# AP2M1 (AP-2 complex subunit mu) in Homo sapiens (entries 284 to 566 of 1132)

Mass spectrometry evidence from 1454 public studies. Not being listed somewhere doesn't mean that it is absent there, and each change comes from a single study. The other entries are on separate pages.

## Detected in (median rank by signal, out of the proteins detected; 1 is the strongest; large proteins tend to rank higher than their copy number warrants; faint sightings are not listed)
• PNT1A cells  #880 of 5300 (1 study)
• decidua  #520 of 1900 (1 study)
• DU145 cells  #950 of 6200 (2 studies, 890 to 1000)
• mature monocyte-derived dendritic cells (Homo sapiens with human herpesvirus 2)  #750 of 3800 (1 study)
• HCT-15 cells  #890 of 5400 (1 study)
• peripheral blood mononuclear cells  #940 of 5900 (5 studies, 650 to 1800)
• MFM223 and MDA-MB-231 cells  #1000 of 6900 (1 study)
• Tig120 fibroblasts  #710 of 3500 (1 study)
• HSMM-C3 cells  #780 of 4100 (1 study)
• cerebellar cortex  #470 of 1500 (1 study)
• iPSC-derived cardiac cells  #1000 of 6800 (1 study)
• pancreatic islets  #840 of 4700 (3 studies, 740 to 1500)
• lentoid bodies  #1100 of 8700 (1 study)
• iPSC-derived myoblasts  #930 of 5700 (1 study)
• testis  #760 of 3900 (2 studies, 600 to 920)
• carotid atherosclerotic plaque  #680 of 3000 (2 studies, 580 to 770)
• myoblasts (Homo sapiens with Zika virus)  #710 of 3300 (1 study)
• BT-20 cells  #960 of 6000 (2 studies, 580 to 1300)
• cultured cancer cells  #1100 of 8300 (1 study)
• IGROV1 cells  #890 of 5200 (1 study)
• gastric cancer cell lines  #1100 of 7500 (1 study)
• MEG-01 cells  #1100 of 7300 (2 studies, 820 to 1300)
• gastric tumor tissue  #480 of 1500 (1 study)
• RD cells  #1100 of 7700 (2 studies)
• 143B cells  #840 of 4500 (1 study)
• glioblastoma  #730 of 3400 (8 studies, middle half 430 to 910)
• breast tumor  #800 of 4100 (7 studies, 590 to 1400)
• CD34+ hematopoietic stem/progenitor cells  #1000 of 7000 (1 study)
• stem cell-derived cerebral organoids  #940 of 5600 (1 study)
• K562 cells  #980 of 6000 (22 studies, middle half 760 to 1300)
• EGI-1 cells  #960 of 5800 (1 study)
• MDA-MB-231 cells  #820 of 4200 (39 studies, middle half 650 to 1000)
• SNU-C5 cells (Homo sapiens with Escherichia coli)  #1200 of 9100 (1 study)
• low-grade serous ovarian cancer cells  #740 of 3400 (1 study)
• iPSC-derived cardiomyocytes  #860 of 4600 (8 studies, middle half 760 to 960)
• thyroid gland  #820 of 4100 (2 studies, 760 to 880)
• breast  #840 of 4200 (4 studies, 740 to 1100)
• EA.hy926 cells  #1100 of 7900 (2 studies, 1100 to 1200)
• RMG-1 cells  #660 of 2500 (1 study)
• trophoblast stem cells  #940 of 5200 (2 studies, 490 to 1400)
• 293T cells  #960 of 5400 (2 studies, 620 to 1300)
• monocyte-derived mature dendritic cells (Homo sapiens with Human alphaherpesvirus 2)  #810 of 3900 (1 study)
• PC-3 and PC-3M cells  #670 of 2600 (1 study)
• RPE1 cells  #720 of 3000 (5 studies, 560 to 1300)
• U2OS cells  #910 of 4800 (20 studies, middle half 690 to 1200)
• HAP1 cells  #1100 of 7000 (12 studies, middle half 940 to 1300)
• testicular peritubular cells  #660 of 2600 (2 studies, 650 to 670)
• KM12SM cells  #1100 of 6700 (1 study)
• UM-UC-3 cells  #850 of 4100 (2 studies, 840 to 850)
• giant cell tumor of bone cells  #1100 of 7000 (1 study)
• neuroblastoma cells  #810 of 3800 (1 study)
• cortical plate  #670 of 2600 (1 study)
• dermal lymphatic endothelial cells  #900 of 4600 (1 study)
• organotypic epidermis  #1100 of 6700 (1 study)
• hematopoietic stem cells  #780 of 3500 (1 study)
• iris  #690 of 2800 (1 study)
• H226 cells  #740 of 3100 (1 study)
• myotubes  #670 of 2500 (3 studies, 180 to 680)
• OCI-Ly1 cells  #1200 of 7900 (1 study)
• myoblasts  #690 of 2700 (2 studies, 690 to 700)
• Panc-1 cells  #1000 of 5600 (8 studies, middle half 940 to 1200)
• pancreatic tumor  #960 of 5100 (4 studies, 790 to 1600)
• WM239A cells  #1100 of 7200 (1 study)
• SK-MEL-2 cells  #1100 of 6600 (1 study)
• VCaP cells  #1100 of 6300 (2 studies, 940 to 1200)
• SW1710 cells  #680 of 2500 (1 study)
• nasal epithelium ALI culture (Homo sapiens with Severe acute respiratory syndrome coronavirus 2)  #890 of 4300 (1 study)
• CD4+CCR6+ T cells  #960 of 5000 (1 study)
• CuFi-5 cells  #830 of 3700 (1 study)
• placenta  #540 of 1600 (3 studies, 540 to 920)
• glomerulus  #590 of 1900 (3 studies, 520 to 880)
• SNU-C5 cells  #1200 of 8000 (1 study)
• Huh7 cells (Homo sapiens with MERS coronavirus)  #1100 of 6900 (1 study)
• H1299 cells  #1200 of 7300 (3 studies, 1100 to 1700)
• esophagus  #930 of 4600 (4 studies, 600 to 2000)
• colon goblet cells  #1100 of 6800 (1 study)
• 2102Ep cells  #780 of 3200 (1 study)
• HFF-1 cells (Homo sapiens with Monkeypox virus)  #760 of 3000 (1 study)
• Huh7 cells (Homo sapiens with Severe acute respiratory syndrome coronavirus 2)  #1100 of 5900 (2 studies, 600 to 1500)
• macrophages  #830 of 3600 (2 studies, 550 to 1100)
• T2 cells  #950 of 4700 (1 study)
• exocrine pancreas  #1100 of 5800 (2 studies)
• 1BR3-hTERT cells  #1200 of 7400 (1 study)
• NCI-H1568 cells  #1200 of 7200 (1 study)
• blood neutrophils  #820 of 3500 (10 studies, middle half 700 to 920)
• MCF-7 cells  #920 of 4400 (34 studies, middle half 750 to 1300)
• H441 cells  #1200 of 7600 (3 studies, 870 to 1500)
• nasal epithelium ALI culture  #910 of 4300 (1 study)
• CD8+ CAR-T cells  #1100 of 6400 (1 study)
• A1847 cells  #920 of 4400 (1 study)
• lung microvascular endothelial cells  #950 of 4600 (1 study)
• coronary artery endothelial cells  #880 of 3900 (4 studies, 580 to 2000)
• OMM2.3 cells  #800 of 3300 (1 study)
• maternal-fetal contact region  #490 of 1200 (1 study)
• NCI-H838 cells  #780 of 3100 (1 study)
• induced pluripotent stem cells  #1200 of 7000 (20 studies, middle half 980 to 1400)
• T47D cells  #920 of 4300 (8 studies, middle half 660 to 1200)
• fibroblastic foci  #630 of 2000 (2 studies, 550 to 710)
• BE(2)-C cells  #1000 of 5400 (2 studies, 930 to 1100)
• KM12C cells  #1200 of 6800 (1 study)
• brown adipocytes  #780 of 3100 (1 study)
• gingival crevicular fluid (Homo sapiens with microbial community)  #700 of 2500 (1 study)
• SW480 cells  #1200 of 6700 (8 studies, middle half 1000 to 1300)
• Ishikawa cells  #1000 of 5400 (2 studies, 660 to 1400)
• HBLAK cells  #700 of 2400 (1 study)
• RD cells (Homo sapiens with Enterovirus A71)  #720 of 2600 (1 study)
• leukemic stem/progenitor cells  #1300 of 7800 (1 study)
• stem cell-derived cardiomyocyte aggregates  #890 of 4000 (1 study)
• UT-7 cells  #1100 of 5900 (1 study)
• lung  #810 of 3200 (10 studies, middle half 660 to 990)
• MelJuSo cells  #1000 of 5000 (2 studies, 730 to 1300)
• liver  #980 of 4700 (20 studies, middle half 830 to 1200)
• bone marrow mesenchymal progenitor cells  #840 of 3500 (1 study)
• OV81.2 cells  #1200 of 7200 (1 study)
• urothelial tumor cells  #880 of 3700 (1 study)
• occipital artery  #930 of 4200 (1 study)
• BT40 cells  #980 of 4600 (1 study)
• QBI-293 cells  #1200 of 7000 (1 study)
• induced hepatocytes  #1100 of 5900 (1 study)
• NALM-6 cells  #1300 of 8100 (1 study)
• SK-N-BE(2) cells  #1200 of 6600 (2 studies, 1100 to 1200)
• imBMEP-A cells  #860 of 3500 (1 study)
• peripheral blood AML blasts  #1100 of 5500 (1 study)
• HMEC-1 cells  #840 of 3300 (1 study)
• MDA-MB-468 cells  #1100 of 5600 (5 studies, 690 to 1800)
• Ewing sarcoma xenograft tumors (Homo sapiens with Mus musculus)  #1100 of 5600 (1 study)
• LM2 cells  #1300 of 7400 (1 study)
• primary hepatocytes  #1000 of 4900 (3 studies, 960 to 1100)
• dental pulp stem cells  #960 of 4400 (1 study)
• HL-60 cells  #990 of 4600 (6 studies, 920 to 1900)
• HT-29 cells  #1200 of 7100 (6 studies, 370 to 1900)
• H460 cells  #1000 of 4800 (2 studies, 810 to 1200)
• liver metastasis  #1200 of 7000 (1 study)
• transplanted colon organoids  #1000 of 4700 (1 study)
• NCH82 cells  #750 of 2600 (1 study)
• LNCaP cells  #1000 of 5000 (8 studies, middle half 940 to 1200)
• HK-2 cells  #1000 of 4600 (2 studies, 880 to 1100)
• Burkitt lymphoma tumor  #1000 of 4900 (1 study)
• heart  #960 of 4200 (3 studies, 320 to 1400)
• H1792 cells  #790 of 2900 (1 study)
• MUTZ-3 cells  #950 of 4200 (1 study)
• KG-1a cells  #1100 of 6000 (1 study)
• HT-1080 cells  #1100 of 5000 (5 studies, 380 to 1200)
• LX-2 cells  #1300 of 7300 (2 studies, 1200 to 1300)
• colon  #980 of 4300 (8 studies, middle half 770 to 1300)
• lung tumor  #1000 of 4700 (5 studies, 750 to 1600)
• breast cell lines  #720 of 2300 (1 study)
• UPMM3 cells  #850 of 3200 (1 study)
• OVSAHO cells  #1100 of 5000 (1 study)
• pluripotent stem cell-derived neurons  #950 of 4100 (1 study)
• colorectal cancer organoids  #1200 of 6200 (3 studies, 930 to 1700)
• anterior lens capsule  #1100 of 5500 (1 study)
• mammary epithelial and breast cancer cell lines  #980 of 4300 (1 study)
• 22Rv1 cells  #1100 of 5100 (9 studies, middle half 930 to 1400)
• MNT-1 cells  #1100 of 5800 (2 studies, 1100 to 1200)
• SU.86.86 cells  #1300 of 7900 (1 study)
• granulosa cells  #950 of 4000 (4 studies, 860 to 1400)
• MD55A3 cells  #1300 of 7700 (1 study)
• menstrual blood-derived mesenchymal stem cells  #540 of 1300 (1 study)
• lung adenocarcinoma cells  #1300 of 7100 (2 studies, 690 to 1900)
• HCCLM3 cells  #1200 of 5800 (1 study)
• mobilized peripheral blood CD34+ cells  #1400 of 8300 (1 study)
• cancer cell lines  #1300 of 6900 (2 studies, 1200 to 1400)
• mature scar  #570 of 1400 (1 study)
• naive T cells  #1100 of 5400 (1 study)
• HEK293 Flp-In cells  #1400 of 8400 (1 study)
• TT cells  #1400 of 8100 (1 study)
• AML blasts  #1200 of 5800 (2 studies)
• HCT116 cells  #1100 of 5400 (32 studies, middle half 970 to 1400)
• cytotrophoblast progenitor cells  #830 of 2900 (1 study)
• lung alveoli  #640 of 1700 (1 study)
• H4 cells  #1100 of 5100 (1 study)
• iPSC-derived cardiomyocyte differentiation culture  #1000 of 4400 (1 study)
• SH-SY5Y cells  #1300 of 7100 (15 studies, middle half 1100 to 1700)
• A375 cells  #1200 of 6000 (13 studies, middle half 1100 to 1500)
• JHOC-5 cells  #1300 of 6900 (2 studies, 1200 to 1400)
• Kasumi-1 cells  #1100 of 5000 (2 studies, 850 to 1400)
• Huh7 cells  #1300 of 7000 (12 studies, middle half 1000 to 1500)
• A549 cells (Homo sapiens with Influenza B virus)  #1100 of 5300 (1 study)
• HPAF-II cells  #960 of 3800 (2 studies, 810 to 1100)
• monocytes  #840 of 2900 (4 studies, 620 to 2400)
• platelets  #930 of 3500 (5 studies, 650 to 1400)
• MRC-5 cells  #770 of 2400 (2 studies, 700 to 830)
• Caki-2 cells  #900 of 3300 (1 study)
• ES-2 cells  #1100 of 4800 (1 study)
• KGN cells  #1000 of 4100 (3 studies, 790 to 1100)
• cardiac organoids  #1100 of 5200 (2 studies, 810 to 1500)
• stratum corneum  #940 of 3500 (1 study)
• THP-1 cells (Homo sapiens with Semliki Forest virus)  #1100 of 4900 (1 study)
• CD4+ T cells  #1100 of 5200 (4 studies, 930 to 2300)
• COR-L24 cells  #1500 of 8500 (1 study)
• MOLT-4 cells  #1200 of 5600 (2 studies, 1100 to 1200)
• olfactory neuroepithelial cells  #860 of 2900 (1 study)
• epidermal keratinocytes  #860 of 2900 (3 studies, 810 to 930)
• prostate cancer organoids  #1300 of 7100 (1 study)
• glioblastoma tumor  #900 of 3100 (1 study)
• lymphoma cell lines  #1500 of 9100 (1 study)
• HEK293A cells  #1100 of 4400 (1 study)
• infected red blood cells (Plasmodium falciparum with Homo sapiens)  #700 of 1900 (1 study)
• red blood cells  #450 of 800 (4 studies, 210 to 510)
• prostate cancer cells  #1500 of 8400 (2 studies, 1200 to 1800)
• SK-OV-3 cells  #1100 of 4400 (4 studies, 730 to 2000)
• LM3 cells  #1200 of 5300 (1 study)
• oral squamous cell carcinoma  #1100 of 4600 (1 study)
• paraganglioma  #950 of 3500 (1 study)
• HLE-B3 cells  #1100 of 4600 (1 study)
• SK-N-SH cells (Homo sapiens with Severe acute respiratory syndrome coronavirus 2)  #1100 of 4600 (1 study)
• right atrium  #1200 of 5200 (2 studies)
• MCF10A cells  #1100 of 4500 (10 studies, middle half 780 to 1300)
• kidney tubulointerstitium  #1300 of 6800 (1 study)
• OE19 cells  #920 of 3200 (1 study)
• SK-N-BE(2) cells (Homo sapiens with Human alphaherpesvirus 3)  #1200 of 5600 (1 study)
• adipose-derived stem cells  #910 of 3100 (1 study)
• NCI-H1650 cells  #940 of 3300 (1 study)
• left atrium  #1200 of 5300 (1 study)
• Jurkat cells  #1300 of 6200 (17 studies, middle half 970 to 1500)
• urothelial tumoroids  #1000 of 3800 (1 study)
• MM6 cells  #1300 of 5900 (1 study)
• OVCAR-3 cells  #1500 of 8700 (2 studies, 1300 to 1700)
• heart left ventricle  #1200 of 5500 (3 studies, 930 to 1800)
• bronchial epithelial cells  #1000 of 3700 (3 studies, 900 to 1400)
• SCC-25 cells  #940 of 3300 (1 study)
• femoral artery  #1000 of 3600 (1 study)
• metastatic tumor  #750 of 2100 (1 study)
• RS4;11 cells  #1300 of 5800 (1 study)
• ascending colon  #790 of 2300 (1 study)
• DLD-1 cells  #1000 of 3800 (9 studies, middle half 910 to 1100)
• AC16 cells (Homo sapiens with Severe acute respiratory syndrome coronavirus 2)  #1100 of 4400 (1 study)
• HEK293 cells  #1300 of 6000 (46 studies, middle half 1100 to 1700)
• T-REx-293 cells  #1400 of 7100 (2 studies, 1200 to 1600)
• skin  #980 of 3400 (10 studies, middle half 930 to 1100)
• tumor-associated macrophages  #1100 of 4700 (2 studies, 350 to 1900)
• MAST109 cells  #1600 of 8700 (1 study)
• SW620 cells  #1200 of 5000 (6 studies, 970 to 1700)
• HBEC3-KT cells  #1100 of 4600 (1 study)
• HFF cells infected with parasites (Toxoplasma gondii with Homo sapiens)  #1100 of 4000 (1 study)
• KYSE-270 cells  #1500 of 8300 (1 study)
• SCaBER cells  #1200 of 5400 (1 study)
• N/TERT keratinocytes  #1200 of 4700 (1 study)
• neutrophils  #940 of 3100 (4 studies, 840 to 1200)
• MOLM-13 cells  #1200 of 4800 (4 studies, 900 to 1400)
• patient-derived tumoroids  #1400 of 6600 (1 study)
• OVCAR-8 cells  #1300 of 6000 (3 studies, 980 to 1400)
• QH cells  #1000 of 3500 (1 study)
• Patu-T cells  #890 of 2800 (1 study)
• frontal lobe  #930 of 3000 (1 study)
• nasal mucosa  #1100 of 4000 (1 study)
• enteroids  #1400 of 6300 (1 study)
• Flp-In 293 cells  #1500 of 7700 (1 study)
• SET-2 cells  #1300 of 5900 (1 study)
• trigeminal ganglion  #820 of 2300 (1 study)
• blood platelets  #880 of 2600 (4 studies, 680 to 950)
• ERα-CALUX cells  #1200 of 4700 (1 study)
• head and neck squamous cell carcinoma tumor  #1700 of 9200 (1 study)
• Mono-Mac-6 cells  #1300 of 6000 (1 study)
• A549 cells (Homo sapiens with Severe acute respiratory syndrome coronavirus 2)  #1100 of 4100 (4 studies, 540 to 1400)
• CaOV3 cells  #1200 of 5000 (1 study)
• CHP-212 cells  #760 of 1900 (1 study)
• bile  #790 of 2000 (2 studies, 760 to 820)
• NUGC-4 cells  #840 of 2300 (1 study)
• memory T cells  #1300 of 5500 (1 study)
• RKO cells  #1300 of 5200 (9 studies, middle half 1000 to 1800)
• MM.1S cells  #1300 of 5600 (8 studies, middle half 1100 to 1500)
• UPMM2 cells  #960 of 3000 (1 study)
• EOL-1 cells  #1300 of 5900 (1 study)
• SK-BR-3 cells  #1300 of 5600 (3 studies, 600 to 3900)
• meningioma  #710 of 1600 (2 studies)
• brainstem organoids  #970 of 3000 (1 study)
• ventricular zone  #900 of 2600 (1 study)
• THP-1 cells (Homo sapiens with Mycobacterium marinum)  #980 of 3100 (1 study)
• KG-1 cells  #1400 of 6000 (1 study)
• colon mucosa  #1100 of 3700 (4 studies, 760 to 1500)
• patient-derived glioblastoma cells  #1100 of 4100 (1 study)
• KM12 cells  #1300 of 5500 (2 studies, 790 to 1900)
• H1944 cells  #930 of 2700 (1 study)
• ME-1 cells  #1400 of 5800 (1 study)
• left ventricle myocardium  #930 of 2700 (1 study)
• WPMY-1 cells  #1000 of 3100 (1 study)
• Caco-2 cells  #1300 of 4900 (6 studies, 450 to 2400)
• ovary  #1100 of 3600 (2 studies, 940 to 1200)
• Huh1 cells  #1400 of 5900 (2 studies, 1200 to 1600)
• hepatocytes  #1100 of 3500 (7 studies, 890 to 1400)
• Mast97 cells  #1700 of 8700 (1 study)